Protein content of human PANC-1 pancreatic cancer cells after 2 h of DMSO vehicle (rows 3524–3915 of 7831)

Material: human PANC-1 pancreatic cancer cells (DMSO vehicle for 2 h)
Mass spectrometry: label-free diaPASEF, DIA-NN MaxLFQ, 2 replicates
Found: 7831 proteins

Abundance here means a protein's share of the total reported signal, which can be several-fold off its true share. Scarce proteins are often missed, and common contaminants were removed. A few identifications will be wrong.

FHF complex subunit HOOK interacting protein 2A (FHIP2A): 34 ppm; Phospholipase B-like 1 (PLBD1): 34 ppm; Threonine--tRNA ligase 2, cytoplasmic (TARS3): 34 ppm; DNA methyltransferase 1-associated protein 1 (DMAP1): 34 ppm; Exosome complex component RRP4 (EXOSC2): 34 ppm; Kinesin-associated protein 3 (KIFAP3): 34 ppm; Holliday junction recognition protein (HJURP): 34 ppm; Dedicator of cytokinesis protein 5 (DOCK5): 34 ppm; Dual E2 ubiquitin-conjugating enzyme/E3 ubiquitin-protein ligase BIRC6 (BIRC6): 34 ppm; Sulfhydryl oxidase 2 (QSOX2): 34 ppm; SH2/SH3 adapter protein NCK1 (NCK1): 34 ppm; NAC-alpha domain-containing protein 1 (NACAD): 34 ppm; E3 ubiquitin-protein ligase listerin (LTN1): 34 ppm; RalBP1-associated Eps domain-containing protein 1 (REPS1): 33 ppm.
Mediator of RNA polymerase II transcription subunit 20 (MED20): 33 ppm; Guanine nucleotide-binding protein subunit alpha-12 (GNA12): 33 ppm; Disco-interacting protein 2 homolog B (DIP2B): 33 ppm; Nuclear receptor 2C2-associated protein (NR2C2AP): 33 ppm; Glutamyl-tRNA(Gln) amidotransferase subunit C, mitochondrial (GATC): 33 ppm; Symplekin (SYMPK): 33 ppm; Transcription factor Sp9 (SP9): 33 ppm; Eukaryotic translation initiation factor 4 gamma 3 (EIF4G3): 33 ppm; Cytochrome c oxidase assembly protein COX16 homolog, mitochondrial (COX16): 33 ppm; E3 ubiquitin-protein ligase UHRF2 (UHRF2): 33 ppm; Hydroxyacylglutathione hydrolase, mitochondrial (HAGH): 33 ppm; DNA polymerase epsilon subunit 4 (POLE4): 33 ppm; Solute carrier family 35 member F2 (SLC35F2): 33 ppm; ATP-binding cassette sub-family C member 4 (ABCC4): 33 ppm.
Peptidyl-tRNA hydrolase (PTRH1): 33 ppm; Transcriptional activator protein Pur-alpha (PURA): 33 ppm; Peroxisomal membrane protein 11B (PEX11B): 33 ppm; Mediator of RNA polymerase II transcription subunit 18 (MED18): 33 ppm; Zinc finger protein RFP (TRIM27): 33 ppm; WD repeat-containing protein 26 (WDR26): 33 ppm; E3 ubiquitin-protein ligase AMFR (AMFR): 33 ppm; Neuroguidin (NGDN): 33 ppm; CREB-regulated transcription coactivator 2 (CRTC2): 33 ppm; Serine hydrolase RBBP9 (RBBP9): 33 ppm; DNA-binding protein inhibitor ID-1 (ID1): 33 ppm; Serine/threonine-protein phosphatase 2A 55 kDa regulatory subunit B alpha isoform (PPP2R2A): 33 ppm; Epidermal growth factor receptor kinase substrate 8 (EPS8): 33 ppm; Laminin subunit beta-1 (LAMB1): 33 ppm.
Protein diaphanous homolog 2 (DIAPH2): 33 ppm; Lysosomal phospholipase A and acyltransferase (PLA2G15): 33 ppm; GRIP and coiled-coil domain-containing protein 2 (GCC2): 33 ppm; Influenza virus NS1A-binding protein (IVNS1ABP): 33 ppm; SUZ RNA-binding domain-containing (SZRD1): 33 ppm; Oxysterol-binding protein-related protein 9 (OSBPL9): 33 ppm; Protein tweety homolog 3 (TTYH3): 33 ppm; DNA-directed RNA polymerase III subunit RPC1 (POLR3A): 33 ppm; Thioredoxin reductase 2, mitochondrial (TXNRD2): 33 ppm; COMM domain-containing protein 2 (COMMD2): 33 ppm; Actin-like protein 6B (ACTL6B): 33 ppm; Sorting nexin-27 (SNX27): 33 ppm; Charged multivesicular body protein 1b (CHMP1B): 33 ppm; COMM domain-containing protein 8 (COMMD8): 33 ppm.
Importin-11 (IPO11): 33 ppm; Vesicle-trafficking protein SEC22a (SEC22A): 33 ppm; Diphosphomevalonate decarboxylase (MVD): 33 ppm; OTU domain-containing protein 4 (OTUD4): 33 ppm; Upstream stimulatory factor 1 (USF1): 33 ppm; Dynactin subunit 5 (DCTN5): 33 ppm; Ankyrin repeat and MYND domain-containing protein 2 (ANKMY2): 33 ppm; Mitochondrial import inner membrane translocase subunit TIM14 (DNAJC19): 33 ppm; Ceramide synthase 6 (CERS6): 33 ppm; Bifunctional 3'-phosphoadenosine 5'-phosphosulfate synthase 2 (PAPSS2): 33 ppm; Transport and Golgi organization protein 1 homolog (MIA3): 33 ppm; Ribosomal protein uL24-like (RPL26L1): 33 ppm; Kinesin-like protein KIF3A (KIF3A): 33 ppm; HLA class I histocompatibility antigen, B alpha chain (HLA-B): 33 ppm.
Ribosome-releasing factor 2, mitochondrial (GFM2): 33 ppm; MTOR-associated protein MEAK7 (MEAK7): 33 ppm; Mitochondrial intermembrane space import and assembly protein 40 (CHCHD4): 33 ppm; Serine beta-lactamase-like protein LACTB, mitochondrial (LACTB): 32 ppm; Nucleolar complex protein 4 homolog (NOC4L): 32 ppm; Serine/threonine-protein phosphatase 4 regulatory subunit 3B (PPP4R3B): 32 ppm; Glutaredoxin-related protein 5, mitochondrial (GLRX5): 32 ppm; Very long chain fatty acid elongase 2 (ELOVL2): 32 ppm; E3 ubiquitin-protein ligase UBR1 (UBR1): 32 ppm; ADP-ribose pyrophosphatase, mitochondrial (NUDT9): 32 ppm; Serine/threonine-protein phosphatase CPPED1 (CPPED1): 32 ppm; Huntingtin-interacting protein 1 (HIP1): 32 ppm; Prenylated Rab acceptor protein 1 (RABAC1): 32 ppm; CD276 antigen (CD276): 32 ppm.
Dolichyl-diphosphooligosaccharide--protein glycosyltransferase subunit DAD1 (DAD1): 32 ppm; Protein PAXX (PAXX): 32 ppm; Non-homologous end-joining factor 1 (NHEJ1): 32 ppm; ELAV-like protein 2 (ELAVL2): 32 ppm; Serine/threonine-protein kinase mTOR (MTOR): 32 ppm; NAD-dependent protein deacetylase sirtuin-1 (SIRT1): 32 ppm; Guanine nucleotide-binding protein subunit beta-4 (GNB4): 32 ppm; Zinc finger CCCH domain-containing protein 4 (ZC3H4): 32 ppm; Complex I intermediate-associated protein 30, mitochondrial (NDUFAF1): 32 ppm; Helicase MOV-10 (MOV10): 32 ppm; BET1 homolog (BET1): 32 ppm; Leukocyte receptor cluster member 1 (LENG1): 32 ppm; LIM domain-containing protein 1 (LIMD1): 32 ppm; Ras-related protein Rab-22A (RAB22A): 32 ppm.
B-cell CLL/lymphoma 9-like protein (BCL9L): 32 ppm; Caspase-4 (CASP4): 32 ppm; Prolyl endopeptidase-like (PREPL): 32 ppm; Synaptojanin-2 (SYNJ2): 32 ppm; Aprataxin (APTX): 32 ppm; F-box only protein 11 (FBXO11): 32 ppm; PDZ and LIM domain protein 4 (PDLIM4): 32 ppm; POTE ankyrin domain family member I (POTEI): 32 ppm; AN1-type zinc finger protein 1 (ZFAND1): 32 ppm; Ubiquitin-like protein 7 (UBL7): 32 ppm; Phosphatidylserine lipase ABHD16A (ABHD16A): 32 ppm; Protein transport protein Sec24B (SEC24B): 32 ppm; Junctional cadherin 5-associated protein (JCAD): 32 ppm; Tight junction-associated protein 1 (TJAP1): 32 ppm.
Integrator complex subunit 13 (INTS13): 32 ppm; Reticulophagy regulator 3 (RETREG3): 32 ppm; Intraflagellar transport protein 25 homolog (IFT25): 32 ppm; Homeobox protein cut-like 1 (CUX1): 32 ppm; Uracil-DNA glycosylase (UNG): 32 ppm; Ligand-dependent nuclear receptor-interacting factor 1 (LRIF1): 32 ppm; UPF0688 protein C1orf174 (C1orf174): 32 ppm; Anoctamin-6 (ANO6): 32 ppm; Deubiquitinating protein VCPIP1 (VCPIP1): 32 ppm; Formin-like protein 3 (FMNL3): 32 ppm; Centrosomal protein of 85 kDa (CEP85): 32 ppm; 2-oxoisovalerate dehydrogenase subunit alpha, mitochondrial (BCKDHA): 32 ppm; Transcription initiation factor TFIID subunit 9 (TAF9): 32 ppm; RAC-alpha serine/threonine-protein kinase (AKT1): 32 ppm.
Tyrosine-protein kinase receptor UFO (AXL): 32 ppm; pre-mRNA 3' end processing protein WDR33 (WDR33): 32 ppm; Cyclin-dependent kinase 4 (CDK4): 32 ppm; BET1-like protein (BET1L): 32 ppm; CD166 antigen (ALCAM): 32 ppm; STE20/SPS1-related proline-alanine-rich protein kinase (STK39): 32 ppm; Beta-adrenergic receptor kinase 1 (GRK2): 32 ppm; 1-phosphatidylinositol 4,5-bisphosphate phosphodiesterase gamma-1 (PLCG1): 32 ppm; Ras-related GTP-binding protein A (RRAGA): 32 ppm; Long-chain fatty acid transport protein 4 (SLC27A4): 32 ppm; Threonylcarbamoyl-AMP synthase (YRDC): 32 ppm; Echinoderm microtubule-associated protein-like 1 (EML1): 32 ppm; Beta-glucuronidase (GUSB): 32 ppm; Pumilio homolog 2 (PUM2): 32 ppm.
Caldesmon (CALD1): 32 ppm; SRSF protein kinase 2 (SRPK2): 32 ppm; Ribosomal RNA processing protein 36 homolog (RRP36): 32 ppm; Cyclin-dependent kinase 9 (CDK9): 31 ppm; Galectin-3-binding protein (LGALS3BP): 31 ppm; Cytoskeleton-associated protein 2 (CKAP2): 31 ppm; Osteopetrosis-associated transmembrane protein 1 (OSTM1): 31 ppm; Large ribosomal subunit protein mL54 (MRPL54): 31 ppm; Suppressor APC domain-containing protein 2 (SAPCD2): 31 ppm; Probable ATP-dependent RNA helicase DHX37 (DHX37): 31 ppm; Nuclear transcription factor Y subunit gamma (NFYC): 31 ppm; Replication factor C subunit 1 (RFC1): 31 ppm; Mitochondrial 2-oxoglutarate/malate carrier protein (SLC25A11): 31 ppm; YTH domain-containing protein 1 (YTHDC1): 31 ppm.
Serine/threonine-protein kinase MRCK beta (CDC42BPB): 31 ppm; Ribosomal protein S6 kinase alpha-1 (RPS6KA1): 31 ppm; YLP motif-containing protein 1 (YLPM1): 31 ppm; Thiopurine S-methyltransferase (TPMT): 31 ppm; Probable RNA-binding protein 19 (RBM19): 31 ppm; Pleckstrin homology-like domain family B member 1 (PHLDB1): 31 ppm; WASH complex subunit 5 (WASHC5): 31 ppm; HCLS1-associated protein X-1 (HAX1): 31 ppm; Bromodomain-containing protein 8 (BRD8): 31 ppm; Tripartite motif-containing protein 16 (TRIM16): 31 ppm; U3 small nucleolar RNA-associated protein 6 homolog (UTP6): 31 ppm; SPRY domain-containing protein 4 (SPRYD4): 31 ppm; Translation initiation factor IF-2, mitochondrial (MTIF2): 31 ppm; Guanine nucleotide-binding protein subunit alpha-13 (GNA13): 31 ppm.
Transcription cofactor vestigial-like protein 4 (VGLL4): 31 ppm; Myosin phosphatase Rho-interacting protein (MPRIP): 31 ppm; Membrane-associated guanylate kinase, WW and PDZ domain-containing protein 3 (MAGI3): 31 ppm; Mediator of RNA polymerase II transcription subunit 19 (MED19): 31 ppm; Thyroid transcription factor 1-associated protein 26 (CCDC59): 31 ppm; ATPase family gene 2 protein homolog A (AFG2A): 31 ppm; Serine/threonine-protein kinase Chk1 (CHEK1): 31 ppm; Evolutionarily conserved signaling intermediate in Toll pathway, mitochondrial (ECSIT): 31 ppm; Polyamine-modulated factor 1 (PMF1): 31 ppm; Abscission/NoCut checkpoint regulator (ZFYVE19): 31 ppm; 5-aminolevulinate synthase, non-specific, mitochondrial (ALAS1): 31 ppm; AT-rich interactive domain-containing protein 2 (ARID2): 31 ppm; (3R)-3-hydroxyacyl-CoA dehydrogenase (HSD17B8): 31 ppm; Probable E3 ubiquitin-protein ligase IRF2BPL (IRF2BPL): 31 ppm.
Protein misato homolog 1 (MSTO1): 31 ppm; Mitotic deacetylase-associated SANT domain protein (MIDEAS): 31 ppm; Protein DDI1 homolog 2 (DDI2): 31 ppm; WD repeat-containing protein 13 (WDR13): 31 ppm; 1-acyl-sn-glycerol-3-phosphate acyltransferase gamma (AGPAT3): 31 ppm; Putative E3 ubiquitin-protein ligase UBR7 (UBR7): 31 ppm; RNA polymerase I-specific transcription initiation factor RRN3 (RRN3): 31 ppm; Kinesin-like protein KIF20A (KIF20A): 31 ppm; Di-N-acetylchitobiase (CTBS): 31 ppm; RecQ-mediated genome instability protein 2 (RMI2): 31 ppm; Intron Large complex component GCFC2 (GCFC2): 31 ppm; NHS-like protein 1 (NHSL1): 31 ppm; TBC1 domain family member 23 (TBC1D23): 31 ppm; Transforming growth factor beta-1-induced transcript 1 protein (TGFB1I1): 31 ppm.
Ceroid-lipofuscinosis neuronal protein 6 (CLN6): 31 ppm; Vacuolar protein sorting-associated protein 72 homolog (VPS72): 31 ppm; Copper-transporting ATPase 1 (ATP7A): 31 ppm; Probable tRNA(His) guanylyltransferase (THG1L): 31 ppm; Protein LTV1 homolog (LTV1): 31 ppm; Signal-induced proliferation-associated protein 1 (SIPA1): 31 ppm; Alpha-1,3/1,6-mannosyltransferase ALG2 (ALG2): 31 ppm; Protein ECT2 (ECT2): 31 ppm; Maleylacetoacetate isomerase (GSTZ1): 31 ppm; N(6)-adenosine-methyltransferase catalytic subunit METTL3 (METTL3): 31 ppm; TOM1-like protein 1 (TOM1L1): 31 ppm; Vesicle transport through interaction with t-SNAREs homolog 1B (VTI1B): 31 ppm; Serine/threonine-protein kinase N1 (PKN1): 30 ppm; Golgin subfamily A member 3 (GOLGA3): 30 ppm.
COMM domain-containing protein 4 (COMMD4): 30 ppm; Iron-sulfur clusters transporter ABCB7, mitochondrial (ABCB7): 30 ppm; HEAT repeat-containing protein 3 (HEATR3): 30 ppm; PHD finger protein 12 (PHF12): 30 ppm; RecQ-like DNA helicase BLM (BLM): 30 ppm; Fibroblast growth factor 2 (FGF2): 30 ppm; Lysine-specific demethylase 3B (KDM3B): 30 ppm; UDP-N-acetylglucosamine transferase subunit ALG13 (ALG13): 30 ppm; TSC22 domain family protein 4 (TSC22D4): 30 ppm; Zinc finger protein 281 (ZNF281): 30 ppm; Sorting nexin-24 (SNX24): 30 ppm; Heat shock factor protein 1 (HSF1): 30 ppm; DNA-directed RNA polymerase III subunit RPC3 (POLR3C): 30 ppm; NADH dehydrogenase [ubiquinone] flavoprotein 3, mitochondrial (NDUFV3): 30 ppm.
Rho-associated protein kinase 1 (ROCK1): 30 ppm; Citron Rho-interacting kinase (CIT): 30 ppm; Mitochondrial Rho GTPase 1 (RHOT1): 30 ppm; Lysocardiolipin acyltransferase 1 (LCLAT1): 30 ppm; Protein Hikeshi (HIKESHI): 30 ppm; Cyclin-G-associated kinase (GAK): 30 ppm; Multivesicular body subunit 12A (MVB12A): 30 ppm; E3 ubiquitin-protein ligase ARIH1 (ARIH1): 30 ppm; Retinoblastoma-binding protein 5 (RBBP5): 30 ppm; 5'(3')-deoxyribonucleotidase, cytosolic type (NT5C): 30 ppm; Mortality factor 4-like protein 1 (MORF4L1): 30 ppm; Nuclear factor of activated T-cells, cytoplasmic 1 (NFATC1): 30 ppm; Ubiquitin carboxyl-terminal hydrolase 48 (USP48): 30 ppm; Origin recognition complex subunit 4 (ORC4): 30 ppm.
Renin receptor (ATP6AP2): 30 ppm; Protein NipSnap homolog 3A (NIPSNAP3A): 30 ppm; Centrosomal protein of 131 kDa (CEP131): 30 ppm; Protein arginine N-methyltransferase 7 (PRMT7): 30 ppm; DNA-directed RNA polymerases I, II, and III subunit RPABC5 (POLR2L): 30 ppm; Metaxin-3 (MTX3): 30 ppm; Serine/threonine-protein phosphatase 2A 56 kDa regulatory subunit gamma isoform (PPP2R5C): 30 ppm; AF4/FMR2 family member 4 (AFF4): 30 ppm; Interferon-stimulated 20 kDa exonuclease-like 2 (ISG20L2): 30 ppm; Ubiquitin carboxyl-terminal hydrolase 47 (USP47): 30 ppm; E3 ubiquitin-protein ligase RING2 (RNF2): 30 ppm; Interleukin-1 receptor-associated kinase 1 (IRAK1): 30 ppm; Protein UXT (UXT): 30 ppm; Serine/threonine-protein kinase TAO1 (TAOK1): 30 ppm.
Acyl-coenzyme A thioesterase 1 (ACOT1): 30 ppm; LIM and cysteine-rich domains protein 1 (LMCD1): 30 ppm; UAP56-interacting factor (FYTTD1): 30 ppm; WD repeat-containing protein 48 (WDR48): 30 ppm; CKLF-like MARVEL transmembrane domain-containing protein 7 (CMTM7): 30 ppm; Prenylcysteine oxidase 1 (PCYOX1): 30 ppm; Charged multivesicular body protein 6 (CHMP6): 30 ppm; Vacuolar protein sorting-associated protein 52 homolog (VPS52): 30 ppm; Transcription elongation factor A protein-like 1 (TCEAL1): 30 ppm; Cytochrome b-245 chaperone 1 (CYBC1): 30 ppm; C-type mannose receptor 2 (MRC2): 30 ppm; DENN domain-containing protein 10 (DENND10): 30 ppm; Kinesin-like protein KIF20B (KIF20B): 30 ppm; BUD13 homolog (BUD13): 30 ppm.
Protein ENL (MLLT1): 30 ppm; Biorientation of chromosomes in cell division protein 1-like 1 (BOD1L1): 30 ppm; Target of EGR1 protein 1 (TOE1): 30 ppm; Small EDRK-rich factor 2 (SERF2): 30 ppm; SOSS complex subunit C (INIP): 30 ppm; Nuclear transcription factor Y subunit beta (NFYB): 30 ppm; Glucocorticoid-induced transcript 1 protein (GLCCI1): 30 ppm; Bcl-2-like protein 13 (BCL2L13): 30 ppm; Serine/threonine-protein phosphatase 2A catalytic subunit beta isoform (PPP2CB): 30 ppm; Laminin subunit beta-2 (LAMB2): 30 ppm; Uncharacterized protein KIAA1671 (KIAA1671): 30 ppm; Protein-lysine N-trimethyltransferase SMYD5 (SMYD5): 29 ppm; DDB1- and CUL4-associated factor 1 (DCAF1): 29 ppm; ATP-dependent DNA helicase Q5 (RECQL5): 29 ppm.
Solute carrier family 25 member 35 (SLC25A35): 29 ppm; Striatin-3 (STRN3): 29 ppm; CCR4-NOT transcription complex subunit 2 (CNOT2): 29 ppm; Zinc finger protein 830 (ZNF830): 29 ppm; Insulin-like growth factor 1 receptor (IGF1R): 29 ppm; Disintegrin and metalloproteinase domain-containing protein 17 (ADAM17): 29 ppm; Protein CUSTOS (CUSTOS): 29 ppm; Deoxyhypusine synthase (DHPS): 29 ppm; Protein YIPF2 (YIPF2): 29 ppm; Collagen alpha-1(VI) chain (COL6A1): 29 ppm; Vesicle transport protein SEC20 (BNIP1): 29 ppm; Serine/threonine-protein kinase TBK1 (TBK1): 29 ppm; Protein LSM14 homolog B (LSM14B): 29 ppm; Electron transfer flavoprotein-ubiquinone oxidoreductase, mitochondrial (ETFDH): 29 ppm.
Thiosulfate sulfurtransferase (TST): 29 ppm; Prostaglandin reductase 3 (PTGR3): 29 ppm; BolA-like protein 3 (BOLA3): 29 ppm; RNA-binding motif, single-stranded-interacting protein 2 (RBMS2): 29 ppm; RNA-binding motif protein, X-linked 2 (RBMX2): 29 ppm; Centrosomal protein of 78 kDa (CEP78): 29 ppm; Aminoacylase-1 (ACY1): 29 ppm; Zinc finger CCCH domain-containing protein 7B (ZC3H7B): 29 ppm; Poly(A) polymerase alpha (PAPOLA): 29 ppm; Negative elongation factor B (NELFB): 29 ppm; Ras and Rab interactor 1 (RIN1): 29 ppm; Quinone oxidoreductase-like protein 1 (CRYZL1): 29 ppm; Rab GTPase-binding effector protein 2 (RABEP2): 29 ppm; Diacylglycerol kinase eta (DGKH): 29 ppm.
FUN14 domain-containing protein 2 (FUNDC2): 29 ppm; TBC1 domain family member 4 (TBC1D4): 29 ppm; Low-density lipoprotein receptor (LDLR): 29 ppm; Nondiscriminating glutamyl-tRNA synthetase EARS2, mitochondrial (EARS2): 29 ppm; Stromal membrane-associated protein 2 (SMAP2): 29 ppm; Vacuolar protein sorting-associated protein 45 (VPS45): 29 ppm; Hepatocyte growth factor receptor (MET): 29 ppm; Protein zwilch homolog (ZWILCH): 29 ppm; Sideroflexin-3 (SFXN3): 29 ppm; PDZ domain-containing protein 11 (PDZD11): 29 ppm; Phosphatase and actin regulator 4 (PHACTR4): 29 ppm; Integrator complex subunit 12 (INTS12): 29 ppm; Mitochondrial tRNA methylthiotransferase CDK5RAP1 (CDK5RAP1): 29 ppm; Methylmalonyl-CoA mutase, mitochondrial (MMUT): 29 ppm.
Selenoprotein K (SELENOK): 29 ppm; Tumor protein p53-inducible protein 11 (TP53I11): 29 ppm; m-AAA protease-interacting protein 1, mitochondrial (MAIP1): 29 ppm; Inositol 1,4,5-trisphosphate receptor-interacting protein (ITPRIP): 29 ppm; Mitochondrial import inner membrane translocase subunit Tim21 (TIMM21): 29 ppm; Unconventional myosin-IXb (MYO9B): 29 ppm; M-phase phosphoprotein 8 (MPHOSPH8): 29 ppm; Regulator of microtubule dynamics protein 3 (RMDN3): 29 ppm; Damage-control phosphatase ARMT1 (ARMT1): 29 ppm; Chloride channel CLIC-like protein 1 (CLCC1): 29 ppm; Biogenesis of lysosome-related organelles complex 1 subunit 6 (BLOC1S6): 29 ppm; Pre-mRNA-splicing factor 38A (PRPF38A): 29 ppm; TBC1 domain family member 10B (TBC1D10B): 29 ppm; RPA-interacting protein (RPAIN): 29 ppm.
Tetraspanin-13 (TSPAN13): 29 ppm; G2 and S phase-expressed protein 1 (GTSE1): 29 ppm; DNA-directed RNA polymerase I subunit RPA2 (POLR1B): 29 ppm; NFX1-type zinc finger-containing protein 1 (ZNFX1): 29 ppm; Alpha-tocopherol transfer protein-like (TTPAL): 29 ppm; Biogenesis of lysosome-related organelles complex 1 subunit 1 (BLOC1S1): 29 ppm; BTB/POZ domain-containing protein KCTD5 (KCTD5): 29 ppm; Histone deacetylase complex subunit SAP30 (SAP30): 29 ppm; Acyl-CoA 6-desaturase (FADS2): 29 ppm; Atypical kinase COQ8A, mitochondrial (COQ8A): 29 ppm; NAD-dependent protein deacylase sirtuin-5, mitochondrial (SIRT5): 28 ppm; RNA-binding protein 15 (RBM15): 28 ppm; Ashwin (C2orf49): 28 ppm; MAP kinase-activating death domain protein (MADD): 28 ppm.
Large ribosomal subunit protein mL52 (MRPL52): 28 ppm; Myelin protein zero-like protein 1 (MPZL1): 28 ppm; Serine hydroxymethyltransferase, cytosolic (SHMT1): 28 ppm; Non-histone chromosomal protein HMG-14 (HMGN1): 28 ppm; GPI-anchor transamidase (PIGK): 28 ppm; Hydroxymethylglutaryl-CoA synthase, cytoplasmic (HMGCS1): 28 ppm; Scavenger receptor class B member 1 (SCARB1): 28 ppm; Immediate early response 3-interacting protein 1 (IER3IP1): 28 ppm; Integrator complex subunit 7 (INTS7): 28 ppm; Nonsense-mediated mRNA decay factor SMG9 (SMG9): 28 ppm; Basal cell adhesion molecule (BCAM): 28 ppm; Mitochondrial import inner membrane translocase subunit Tim22 (TIMM22): 28 ppm; RING finger protein 37 (UBOX5): 28 ppm; Neurochondrin (NCDN): 28 ppm.
Chromatin assembly factor 1 subunit A (CHAF1A): 28 ppm; Armadillo repeat-containing protein 8 (ARMC8): 28 ppm; Torsin-3A (TOR3A): 28 ppm; CXXC-type zinc finger protein 1 (CXXC1): 28 ppm; 2-aminoethanethiol dioxygenase (ADO): 28 ppm; Brefeldin A-inhibited guanine nucleotide-exchange protein 1 (ARFGEF1): 28 ppm; RNA-binding protein 26 (RBM26): 28 ppm; REST corepressor 3 (RCOR3): 28 ppm; Ribonuclease H2 subunit B (RNASEH2B): 28 ppm; Protein CASC3 (CASC3): 28 ppm; DNA-directed RNA polymerase III subunit RPC7 (POLR3G): 28 ppm; Activating signal cointegrator 1 complex subunit 3 (ASCC3): 28 ppm; AP-4 complex subunit mu-1 (AP4M1): 28 ppm; KxDL motif-containing protein 1 (KXD1): 28 ppm.
Solute carrier family 12 member 4 (SLC12A4): 28 ppm; Mothers against decapentaplegic homolog 5 (SMAD5): 28 ppm; Armadillo repeat-containing protein 10 (ARMC10): 28 ppm; Peroxisomal biogenesis factor 3 (PEX3): 28 ppm; Deoxynucleotidyltransferase terminal-interacting protein 1 (DNTTIP1): 28 ppm; Tumor necrosis factor receptor superfamily member 10A (TNFRSF10A): 28 ppm; Spindlin-1 (SPIN1): 28 ppm; Ubiquitin carboxyl-terminal hydrolase 19 (USP19): 28 ppm; Protein FAM210A (FAM210A): 28 ppm; DNA polymerase subunit gamma-1 (POLG): 28 ppm; L-2-hydroxyglutarate dehydrogenase, mitochondrial (L2HGDH): 28 ppm; Casein kinase I isoform delta (CSNK1D): 28 ppm; WD repeat domain phosphoinositide-interacting protein 3 (WDR45B): 28 ppm; Syntaxin-6 (STX6): 28 ppm.